Title: Uncharacterized protein (PF3D7_0907000) in Plasmodium falciparum

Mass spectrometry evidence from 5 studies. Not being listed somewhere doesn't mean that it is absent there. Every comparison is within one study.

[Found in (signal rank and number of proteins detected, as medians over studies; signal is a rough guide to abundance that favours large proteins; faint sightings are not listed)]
- asexual blood stage (Plasmodium falciparum with Homo sapiens); rank 1400 of 5900 (1 study)
- cultured cells (Plasmodium falciparum with Homo sapiens); rank 1400 of 2600 (1 study)
- gametocytes; rank 1800 of 4300 (1 study)
- cultured cells; rank 1700 of 3800 (2 studies, 850 to 2600)

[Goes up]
- DPL deletion vs wild type, day 9 [Plasmodium falciparum IGP2 gametocytes in cultured human red blood cells]: 1.6-fold (n=4)

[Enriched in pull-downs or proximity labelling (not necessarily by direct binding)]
- PhIL1-BirA-GFP with biotin vs wild-type 3D7 with biotin [streptavidin pull-downs from Plasmodium falciparum PfPhIL1-BirA-GFP blood-stage parasites vs streptavidin pull-downs from Plasmodium falciparum 3D7 blood-stage parasites]: 2.1-fold (n=2)